# Rattus norvegicus Pih1d1 (PIH1 domain-containing protein 1)

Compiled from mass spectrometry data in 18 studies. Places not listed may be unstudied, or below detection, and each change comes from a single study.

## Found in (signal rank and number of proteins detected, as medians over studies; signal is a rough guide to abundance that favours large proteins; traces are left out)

spermatocytes — no. 1100 of 4300 (1 study)
spermatids — no. 1100 of 4200 (1 study)
PC12 cells — no. 1400 of 2900 (2 studies, 930 to 1900)
INS-1E cells — no. 2900 of 10000 (1 study)
heart primordium — no. 2500 of 7200 (1 study)
NR8383 cells — no. 2300 of 6000 (1 study)
Sertoli cells — no. 2000 of 4400 (1 study)
testis — no. 1800 of 2900 (3 studies, 1700 to 2200)
primitive heart tube — no. 2800 of 7100 (1 study)
spinal cord — no. 2600 of 5500 (2 studies, 2100 to 3100)
cultured neuronal cells — no. 4100 of 6300 (1 study)
liver — no. 4100 of 5900 (2 studies, 3200 to 4900)
glomerulus — no. 4300 of 6200 (1 study)
hippocampus — no. 5300 of 8500 (2 studies, 5100 to 5600)
neurointermediate lobe of pituitary — no. 5100 of 7800 (1 study)

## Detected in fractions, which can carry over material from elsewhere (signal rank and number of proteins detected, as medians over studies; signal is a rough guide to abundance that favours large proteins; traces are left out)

INS-1E cells, cytoplasm — no. 1800 of 6800 (1 study)

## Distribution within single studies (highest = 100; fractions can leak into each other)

testis 100, kidney 31, lung 30
fractions of INS-1E cells: cytoplasm 100, whole 53, membranes 37, nucleus 21

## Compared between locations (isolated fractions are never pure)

membrane fraction vs total lysate [Rattus norvegicus INS-1E cells]: 1.7-fold lower (n=3)
nucleus vs total lysate [Rattus norvegicus INS-1E cells]: 2.5-fold lower (n=3)
testis vs kidney [Rattus norvegicus]: 3.2-fold higher (n=4)